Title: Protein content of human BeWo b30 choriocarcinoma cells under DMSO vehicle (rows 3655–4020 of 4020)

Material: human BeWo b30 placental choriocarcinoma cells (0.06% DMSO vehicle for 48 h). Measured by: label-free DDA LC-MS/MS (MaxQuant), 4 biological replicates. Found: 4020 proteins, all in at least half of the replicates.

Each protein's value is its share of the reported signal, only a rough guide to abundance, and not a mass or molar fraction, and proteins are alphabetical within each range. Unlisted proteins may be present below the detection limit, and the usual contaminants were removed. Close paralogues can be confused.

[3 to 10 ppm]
- ADP-dependent glucokinase (ADPGK)
- A-kinase anchor protein 9 (AKAP9)
- Multifunctional protein CAD (CAD)
- Cell division cycle protein 20 homolog (CDC20)
- Cell division cycle-associated protein 2 (CDCA2)
- CCAAT/enhancer-binding protein zeta (CEBPZ)
- Probable ATP-dependent RNA helicase DDX4 (DDX4)
- RNA polymerase II elongation factor ELL (ELL)
- Polypeptide N-acetylgalactosaminyltransferase 6 (GALNT6)
- Guanine nucleotide-binding protein G(i) subunit alpha-2 (GNAI2)
- Alpha-internexin (INA)
- Serine/threonine-protein kinase MARK2 (MARK2)
- Membrane-bound acylglycerophosphatidylinositol O-acyltransferase MBOAT7 (MBOAT7)
- Nuclear RNA export factor 1 (NXF1)
- Ubiquitin thioesterase otulin (OTULIN)
- Pyridoxal kinase (PDXK)
- Protein tyrosine phosphatase type IVA 1 (PTP4A1)
- Glutamine and serine-rich protein 1 (QSER1)
- E3 ubiquitin-protein ligase RAD18 (RAD18)
- Recombining binding protein suppressor of hairless (RBPJ)
- SEC14-like protein 4 (SEC14L4)
- Zinc transporter ZIP6 (SLC39A6)
- Torsin-1A (TOR1A)
- Zinc finger protein 445 (ZNF445)

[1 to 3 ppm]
- Mth938 domain-containing protein (AAMDC)
- ATP-binding cassette sub-family A member 10 (ABCA10)
- Short-chain specific acyl-CoA dehydrogenase, mitochondrial (ACADS)
- Long-chain-fatty-acid--CoA ligase 1 (ACSL1)
- ADAMTS-like protein 4 (ADAMTSL4)
- Alpha-adducin (ADD1)
- Adhesion G protein-coupled receptor E5 (ADGRE5)
- 2-aminoethanethiol dioxygenase (ADO)
- Zinc finger protein AEBP2 (AEBP2)
- Angiogenic factor with G patch and FHA domains 1 (AGGF1)
- Alkaline phosphatase, placental type (ALPP)
- Ankyrin-3 (ANK3)
- Ankyrin repeat and MYND domain-containing protein 2 (ANKMY2)
- Putative ankyrin repeat domain-containing protein 26-like protein (ANKRD26P1)
- AP-1 complex subunit gamma-like 2 (AP1G2)
- Adenomatous polyposis coli protein (APC)
- Apolipoprotein D (APOD)
- Rho GTPase-activating protein 11A (ARHGAP11A)
- Rho guanine nucleotide exchange factor 18 (ARHGEF18)
- Rho guanine nucleotide exchange factor 6 (ARHGEF6)
- Arylsulfatase B (ARSB)
- Histone chaperone ASF1A (ASF1A)
- V-type proton ATPase subunit D (ATP6V1D)
- Lipid droplet-regulating VLDL assembly factor AUP1 (AUP1)
- Breast carcinoma-amplified sequence 1 (BCAS1)
- Biogenesis of lysosome-related organelles complex 1 subunit 4 (BLOC1S4)
- Ribosome biogenesis protein BMS1 homolog (BMS1)
- BCL2/adenovirus E1B 19 kDa protein-interacting protein 3 (BNIP3)
- BolA-like protein 3 (BOLA3)
- BLOC-1-related complex subunit 5 (BORCS5)
- BRCA1-associated protein (BRAP)
- Integrator complex assembly factor BRAT1 (BRAT1)
- Splicing factor Cactin (CACTIN)
- Caspase-2 (CASP2)
- Caspase-7 (CASP7)
- Coiled-coil domain-containing protein 134 (CCDC134)
- Coiled-coil domain-containing protein 50 (CCDC50)
- Thyroid transcription factor 1-associated protein 26 (CCDC59)
- Cyclin-T2 (CCNT2)
- Cyclin-dependent kinase 13 (CDK13)
- Phosphatidate cytidylyltransferase 2 (CDS2)
- CCAAT/enhancer-binding protein delta (CEBPD)
- Centromere protein T (CENPT)
- Serine/threonine-protein kinase Chk1 (CHEK1)
- CDGSH iron-sulfur domain-containing protein 1 (CISD1)
- Clathrin heavy chain 2 (CLTCL1)
- CCR4-NOT transcription complex subunit 11 (CNOT11)
- CCR4-NOT transcription complex subunit 8 (CNOT8)
- Cytochrome c oxidase assembly factor 4 homolog, mitochondrial (COA4)
- Cordon-bleu protein-like 1 (COBLL1)
- Conserved oligomeric Golgi complex subunit 2 (COG2)
- Conserved oligomeric Golgi complex subunit 3 (COG3)
- Collagen alpha-1(XVII) chain (COL17A1)
- Collagen alpha-1(XXI) chain (COL21A1)
- Ubiquinone biosynthesis protein COQ9, mitochondrial (COQ9)
- Quinone oxidoreductase-like protein 1 (CRYZL1)
- CTD small phosphatase-like protein 2 (CTDSPL2)
- RNA polymerase-associated protein CTR9 homolog (CTR9)
- Pre-mRNA-splicing factor CWC22 homolog (CWC22)
- Lanosterol 14-alpha demethylase (CYP51A1)
- Lariat debranching enzyme (DBR1)
- ATP-dependent RNA helicase DDX24 (DDX24)
- ATP-dependent RNA helicase DDX3Y (DDX3Y)
- ATP-dependent RNA helicase DDX54 (DDX54)
- Probable ATP-dependent RNA helicase DDX59 (DDX59)
- 2,4-dienoyl-CoA reductase [(3E)-enoyl-CoA-producing], mitochondrial (DECR1)
- 7-dehydrocholesterol reductase (DHCR7)
- DnaJ homolog subfamily C member 1 (DNAJC1)
- DnaJ homolog subfamily C member 10 (DNAJC10)
- Diphthine methyl ester synthase (DPH5)
- Ectodysplasin-A receptor-associated adapter protein (EDARADD)
- Polycomb protein EED (EED)
- Eukaryotic translation initiation factor 4E transporter (EIF4ENIF1)
- Eukaryotic translation initiation factor 4 gamma 3 (EIF4G3)
- Eukaryotic translation initiation factor 5A-2 (EIF5A2)
- ELMO domain-containing protein 2 (ELMOD2)
- Exocyst complex component 5 (EXOC5)
- Exosome complex component RRP45 (EXOSC9)
- Protocadherin Fat 1 (FAT1)
- F-box only protein 42 (FBXO42)
- FHF complex subunit HOOK interacting protein 2A (FHIP2A)
- Fidgetin-like protein 2 (FIGNL2)
- Fibroblast growth factor receptor substrate 2 (FRS2)
- Alpha-(1,6)-fucosyltransferase (FUT8)
- Glutamate--cysteine ligase catalytic subunit (GCLC)
- Gem-associated protein 4 (GEMIN4)
- Guanine nucleotide-binding protein subunit beta-4 (GNB4)
- Golgi integral membrane protein 4 (GOLIM4)
- Golgi SNAP receptor complex member 2 (GOSR2)
- Protein GPR107 (GPR107)
- Phospholipid hydroperoxide glutathione peroxidase GPX4 (GPX4)
- GSN
- 5-taurinomethyluridine-[tRNA] synthase subunit GTPB3, mitochondrial (GTPBP3)
- PTB domain-containing engulfment adapter protein 1 (GULP1)
- Histidine--tRNA ligase, mitochondrial (HARS2)
- HAUS augmin-like complex subunit 6 (HAUS6)
- Histone deacetylase 4 (HDAC4)
- Probable helicase with zinc finger domain (HELZ)
- Huntingtin-interacting protein 1-related protein (HIP1R)
- HLA class I histocompatibility antigen, alpha chain E (HLA-E)
- Heterogeneous nuclear ribonucleoprotein L-like (HNRNPLL)
- HCLS1-binding protein 3 (HS1BP3)
- 17-beta-hydroxysteroid dehydrogenase type 1 (HSD17B1)
- Little elongation complex subunit 1 (ICE1)
- Isocitrate dehydrogenase [NAD] subunit gamma, mitochondrial (IDH3G)
- Inhibitor of growth protein 3 (ING3)
- INO80 complex subunit C (INO80C)
- Phosphatidylinositol 3,4,5-trisphosphate 5-phosphatase 2 (INPPL1)
- Integrator complex subunit 12 (INTS12)
- Integrin alpha-3 (ITGA3)
- Intersectin-2 (ITSN2)
- Junction-mediating and -regulatory protein (JMY)
- Histone acetyltransferase KAT8 (KAT8)
- BTB/POZ domain-containing protein KCTD15 (KCTD15)
- Kinase D-interacting substrate of 220 kDa (KIDINS220)
- Kinesin-like protein KIF3B (KIF3B)
- Kinesin-like protein KIF3C (KIF3C)
- La-related protein 1B (LARP1B)
- Lysocardiolipin acyltransferase 1 (LCLAT1)
- Leucine carboxyl methyltransferase 1 (LCMT1)
- Lipid droplet-associated hydrolase (LDAH)
- Leukocyte receptor cluster member 8 (LENG8)
- Phospholysine phosphohistidine inorganic pyrophosphate phosphatase (LHPP)
- Protein lin-52 homolog (LIN52)
- Leucine-rich repeat and calponin homology domain-containing protein 1 (LRCH1)
- Leucine-rich repeat-containing protein 7 (LRRC7)
- LysM and putative peptidoglycan-binding domain-containing protein 1 (LYSMD1)
- Mastermind-like protein 1 (MAML1)
- Mitogen-activated protein kinase kinase kinase 7 (MAP3K7)
- MAP3K12-binding inhibitory protein 1 (MBIP)
- 7SK snRNA methylphosphate capping enzyme (MEPCE)
- Glutathione S-transferase 3, mitochondrial (MGST3)
- Mitotic deacetylase-associated SANT domain protein (MIDEAS)
- DNA mismatch repair protein Mlh1 (MLH1)
- Motor neuron and pancreas homeobox protein 1 (MNX1)
- ATPase MORC2 (MORC2)
- rRNA methyltransferase 1, mitochondrial (MRM1)
- Small ribosomal subunit protein uS15m (MRPS15)
- Myocardin-related transcription factor A (MRTFA)
- Male-specific lethal 1 homolog (MSL1)
- Metastasis-associated protein MTA1 (MTA1)
- 5-formyltetrahydrofolate cyclo-ligase (MTHFS)
- Poly(A) RNA polymerase, mitochondrial (MTPAP)
- Microtubule-associated tumor suppressor 1 (MTUS1)
- Myb-related protein B (MYBL2)
- N-myc proto-oncogene protein (MYCN)
- Unconventional myosin-XVIIIa (MYO18A)
- Alpha-N-acetylgalactosaminidase (NAGA)
- Nuclear receptor coactivator 1 (NCOA1)
- Protein NDRG1 (NDRG1)
- Nebulette (NEBL)
- Serine/threonine-protein kinase Nek7 (NEK7)
- Protein NipSnap homolog 3A (NIPSNAP3A)
- Protein NPAT (NPAT)
- Nuclear receptor subfamily 2 group C member 1 (NR2C1)
- Nuclear receptor subfamily 6 group A member 1 (NR6A1)
- Iron-sulfur cluster transfer protein NUBPL (NUBPL)
- NudC domain-containing protein 3 (NUDCD3)
- Kinetochore protein Nuf2 (NUF2)
- ORM1-like protein 1 (ORMDL1)
- Protein PALS2 (PALS2)
- Poly(A) polymerase gamma (PAPOLG)
- Polycomb group RING finger protein 6 (PCGF6)
- Protein RRP5 homolog (PDCD11)
- Phosphorylase b kinase regulatory subunit alpha, skeletal muscle isoform (PHKA1)
- E3 SUMO-protein ligase PIAS1 (PIAS1)
- GPI-anchor transamidase component PIGT (PIGT)
- Pirin (PIR)
- PITH domain-containing protein 1 (PITHD1)
- Plakophilin-4 (PKP4)
- Pleckstrin homology domain-containing family G member 3 (PLEKHG3)
- PMS1 protein homolog 1 (PMS1)
- Bifunctional polynucleotide phosphatase/kinase (PNKP)
- RNA-binding protein PNO1 (PNO1)
- DNA-directed RNA polymerase I subunit RPA49 (POLR1E)
- DNA-directed RNA polymerase I subunit RPA43 (POLR1F)
- DNA-directed RNA polymerase III subunit RPC7 (POLR3G)
- Nuclear envelope pore membrane protein POM 121C (POM121C)
- Ribonuclease P protein subunit p20 (POP7)
- Phosphopantothenate--cysteine ligase (PPCS)
- Protein phosphatase 1H (PPM1H)
- Phosphoribosyltransferase domain-containing protein 1 (PRTFDC1)
- Proteasome inhibitor PI31 subunit (PSMF1)
- Tyrosine-protein phosphatase non-receptor type 6 (PTPN6)
- Securin (PTTG1)
- Pseudouridine-5'-phosphatase (PUDP)
- Queuine tRNA-ribosyltransferase catalytic subunit 1 (QTRT1)
- Ras-related protein Rab-13 (RAB13)
- Ras-related protein Rab-24 (RAB24)
- Rab-3A-interacting protein (RAB3IP)
- Rap guanine nucleotide exchange factor 1 (RAPGEF1)
- Rap guanine nucleotide exchange factor 6 (RAPGEF6)
- Ras-associated and pleckstrin homology domains-containing protein 1 (RAPH1)
- RNA-binding protein 15 (RBM15)
- Probable RNA-binding protein 19 (RBM19)
- RNA-binding protein 24 (RBM24)
- Rabenosyn-5 (RBSN)
- Reticulocalbin-3 (RCN3)
- Retinol dehydrogenase 14 (RDH14)
- Protein RER1 (RER1)
- Serine/threonine-protein kinase RIO2 (RIOK2)
- Ribosomal oxygenase 1 (RIOX1)
- Receptor-interacting serine/threonine-protein kinase 1 (RIPK1)
- E3 ubiquitin-protein ligase RNF149 (RNF149)
- Ribosomal RNA-processing protein 7 homolog A (RRP7A)
- Phosphatidylinositol-3-phosphatase SAC1 (SACM1L)
- Sterile alpha motif domain-containing protein 1 (SAMD1)
- Suppressor APC domain-containing protein 2 (SAPCD2)
- Syntenin-1 (SDCBP)
- SH3 domain-binding protein 5 (SH3BP5)
- NAD-dependent protein deacetylase sirtuin-1 (SIRT1)
- Solute carrier family 12 member 4 (SLC12A4)
- Neutral amino acid transporter A (SLC1A4)
- Long-chain fatty acid transport protein 4 (SLC27A4)
- Sarcolemmal membrane-associated protein (SLMAP)
- SWI/SNF-related matrix-associated actin-dependent regulator of chromatin subfamily D member 1 (SMARCD1)
- Survival motor neuron protein (SMN1)
- Transcription factor SOX-13 (SOX13)
- Nuclear body protein SP140-like protein (SP140L)
- Squalene monooxygenase (SQLE)
- Double-stranded RNA-binding protein Staufen homolog 2 (STAU2)
- Stanniocalcin-2 (STC2)
- Sin3 histone deacetylase corepressor complex component SDS3 (SUDS3)
- Sulfotransferase 1A1 (SULT1A1)
- Formylglycine-generating enzyme (SUMF1)
- STAGA complex 65 subunit gamma (SUPT7L)
- Surfeit locus protein 1 (SURF1)
- Small vasohibin-binding protein (SVBP)
- TRAF family member-associated NF-kappa-B activator (TANK)
- Deoxyribonuclease TATDN1 (TATDN1)
- TBC1 domain family member 9B (TBC1D9B)
- Transcription factor AP-2-delta (TFAP2D)
- Homeobox protein TGIF1 (TGIF1)
- Protein timeless homolog (TIMELESS)
- Tight junction protein ZO-3 (TJP3)
- Triokinase/FMN cyclase (TKFC)
- Transmembrane emp24 domain-containing protein 3 (TMED3)
- Protein O-mannosyl-transferase TMTC3 (TMTC3)
- Toll-interacting protein (TOLLIP)
- TraB domain-containing protein (TRABD)
- E3 ubiquitin-protein ligase TRIM56 (TRIM56)
- tRNA (guanine(26)-N(2))-dimethyltransferase (TRMT1)
- tRNA (guanine(37)-N(1))-methyltransferase (TRMT5)
- tRNA-splicing endonuclease subunit Sen34 (TSEN34)
- Thioredoxin-like protein 4B (TXNL4B)
- UDP-N-acetylhexosamine pyrophosphorylase (UAP1)
- Ubiquitin-associated domain-containing protein 1 (UBAC1)
- Ubiquitin domain-containing protein 2 (UBTD2)
- Regulator of nonsense transcripts 2 (UPF2)
- Ubiquitin carboxyl-terminal hydrolase 19 (USP19)
- Ubiquitin carboxyl-terminal hydrolase 3 (USP3)
- Spermatogenesis-defective protein 39 homolog (VIPAS39)
- Vitamin K epoxide reductase complex subunit 1-like protein 1 (VKORC1L1)
- Vacuolar protein sorting-associated protein 33B (VPS33B)
- WW domain-containing adapter protein with coiled-coil (WAC)
- WAS protein family homolog 6 (WASH6P)
- WD repeat and FYVE domain-containing protein 1 (WDFY1)
- WD repeat-containing protein 26 (WDR26)
- Wolframin (WFS1)
- Protein wntless homolog (WLS)
- Serine/threonine-protein kinase WNK2 (WNK2)
- Pre-mRNA-splicing factor SYF1 (XAB2)
- E3 ubiquitin-protein ligase XIAP (XIAP)
- Y-box-binding protein 2 (YBX2)
- Zinc finger CCCH domain-containing protein 7A (ZC3H7A)
- AN1-type zinc finger protein 5 (ZFAND5)
- Zinc finger C3H1 domain-containing protein (ZFC3H1)
- E3 ubiquitin-protein ligase ZFP91 (ZFP91)
- Zinc finger Y-chromosomal protein (ZFY)
- Zinc finger MYM-type protein 3 (ZMYM3)
- Zinc finger protein 532 (ZNF532)
- Zinc finger protein 552 (ZNF552)
- Zinc finger protein 609 (ZNF609)
- Zinc finger protein 644 (ZNF644)
- Zinc finger protein 738 (ZNF738)
- Zinc finger protein 770 (ZNF770)

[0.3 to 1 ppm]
- Protein AAR2 homolog (AAR2)
- Activating signal cointegrator 1 complex subunit 3 (ASCC3)
- B-cell CLL/lymphoma 7 protein family member C (BCL7C)
- Biorientation of chromosomes in cell division protein 1 (BOD1)
- Mitotic checkpoint serine/threonine-protein kinase BUB1 (BUB1)
- Uncharacterized protein C2orf72 (C2orf72)
- Calmodulin-regulated spectrin-associated protein 2 (CAMSAP2)
- Coiled-coil and C2 domain-containing protein 1A (CC2D1A)
- Coiled-coil domain-containing protein 9B (CCDC9B)
- Centrosomal protein of 162 kDa (CEP162)
- Centrosome-associated protein 350 (CEP350)
- Charged multivesicular body protein 7 (CHMP7)
- Tyrosine-protein kinase CSK (CSK)
- ATP-dependent RNA helicase DHX30 (DHX30)
- Translation initiation factor eIF2B subunit delta (EIF2B4)
- Ena/VASP-like protein (EVL)
- Exocyst complex component 6B (EXOC6B)
- Fanconi anemia group I protein (FANCI)
- Forkhead box protein O3 (FOXO3)
- GRB2-associated-binding protein 2 (GAB2)
- ARF GTPase-activating protein GIT1 (GIT1)
- G patch domain-containing protein 1 (GPATCH1)
- G2 and S phase-expressed protein 1 (GTSE1)
- Histone H2B type 1-H (H2BC9)
- HAUS augmin-like complex subunit 8 (HAUS8)
- Holliday junction recognition protein (HJURP)
- Protein Jumonji (JARID2)
- Endoplasmic reticulum junction formation protein lunapark (LNPK)
- N-alpha-acetyltransferase 25, NatB auxiliary subunit (NAA25)
- N-alpha-acetyltransferase 30 (NAA30)
- Neuron navigator 2 (NAV2)
- Sialidase-1 (NEU1)
- Neurofibromin (NF1)
- H/ACA ribonucleoprotein complex subunit 3 (NOP10)
- Phytanoyl-CoA dioxygenase domain-containing protein 1 (PHYHD1)
- Phosphatidylinositol 5-phosphate 4-kinase type-2 alpha (PIP4K2A)
- Plexin-B1 (PLXNB1)
- Serine/threonine-protein phosphatase 6 regulatory subunit 2 (PPP6R2)
- Proteasome assembly chaperone 1 (PSMG1)
- Tyrosine-protein phosphatase non-receptor type 23 (PTPN23)
- RAD51-associated protein 2 (RAD51AP2)
- Ran-binding protein 10 (RANBP10)
- Ran guanine nucleotide release factor (RANGRF)
- RCC1 domain-containing protein 1 (RCCD1)
- E3 ubiquitin-protein ligase RNF19B (RNF19B)
- Rho-associated protein kinase 1 (ROCK1)
- Spindle assembly abnormal protein 6 homolog (SASS6)
- Protein SCO2 homolog, mitochondrial (SCO2)
- Translocation protein SEC62 (SEC62)
- SHC SH2 domain-binding protein 1 (SHCBP1)
- Homeobox protein SIX4 (SIX4)
- Solute carrier family 38 member 10 (SLC38A10)
- Sulfite oxidase, mitochondrial (SUOX)
- Synergin gamma (SYNRG)
- Cell cycle control protein 50A (TMEM30A)
- Trinucleotide repeat-containing gene 6B protein (TNRC6B)
- Dual specificity protein kinase TTK (TTK)
- Vesicle transport protein USE1 (USE1)
- Ubiquitin carboxyl-terminal hydrolase 47 (USP47)
- WD repeat-containing protein 48 (WDR48)
- Zinc finger protein 428 (ZNF428)
- Zinc finger protein 66 (ZNF66)

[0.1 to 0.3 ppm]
- Cyclin-dependent kinase 9 (CDK9)
- CLIP-associating protein 1 (CLASP1)
- Valine--tRNA ligase, mitochondrial (VARS2)

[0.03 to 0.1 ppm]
- Non-histone chromosomal protein HMG-17 (HMGN2)